CAMK1 (Calcium/calmodulin dependent protein kinase I) in Gallus gallus

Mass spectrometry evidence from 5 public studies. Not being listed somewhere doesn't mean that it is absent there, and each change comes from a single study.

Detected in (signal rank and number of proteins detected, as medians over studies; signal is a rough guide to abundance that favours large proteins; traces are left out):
* DT40 cells; rank 2900 of 6100 (1 study)
* brain; rank 3100 of 6300 (1 study)
* chondrogenic micromass culture; rank 3100 of 5900 (1 study)
* bursa of Fabricius (Gallus gallus with Reticuloendotheliosis virus); rank 3800 of 5600 (1 study)
* midbrain; rank 4000 of 5800 (1 study)